TCDM_05753 AAA ATPase, Trypanosoma cruzi

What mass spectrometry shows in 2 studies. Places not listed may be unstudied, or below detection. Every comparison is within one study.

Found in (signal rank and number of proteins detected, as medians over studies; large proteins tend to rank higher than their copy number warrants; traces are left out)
  cultured cells — #1100 of 3700 (1 study)

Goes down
  metacyclic trypomastigotes vs epimastigotes [Trypanosoma cruzi Sylvio X10 metacyclic trypomastigotes purified from culture vs Trypanosoma cruzi Sylvio X10 epimastigotes from axenic culture]: 3.4-fold (n=4)
  amastigotes vs epimastigotes [Trypanosoma cruzi Sylvio X10 amastigotes purified from infected H9-C2 cardiomyocyte cultures vs Trypanosoma cruzi Sylvio X10 epimastigotes from axenic culture]: 3.1-fold (n=4)
  cell-derived trypomastigotes vs epimastigotes [Trypanosoma cruzi Sylvio X10 cell culture-derived trypomastigotes from infected H9-C2 cardiomyocyte cultures vs Trypanosoma cruzi Sylvio X10 epimastigotes from axenic culture]: 2.5-fold (n=4)